rlmH – Ribosomal RNA large subunit methyltransferase H, Zymomonas mobilis

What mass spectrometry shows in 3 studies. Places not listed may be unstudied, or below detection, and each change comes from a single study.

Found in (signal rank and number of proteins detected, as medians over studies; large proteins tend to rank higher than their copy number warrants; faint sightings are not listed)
cultured cells — rank 1000 of 1500 (1 study)

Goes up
aerobic vs anaerobic growth, rich medium, stationary phase [Zymomonas mobilis ZM4 cells grown in rich medium with glucose]: 1.8-fold (n=3)

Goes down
cellobiose-adapted growth vs glucose growth [cell pellets of Zymomonas mobilis ZM4 expressing Caulobacter crescentus glycosyl hydrolase GH3]: 1.8-fold (n=3)
25% hydrolysate vs minimal medium [Zymomonas mobilis ZM4 cultures grown anaerobically]: 1.7-fold (n=3)
50% hydrolysate vs minimal medium [Zymomonas mobilis ZM4 cultures grown anaerobically]: 1.6-fold (n=3)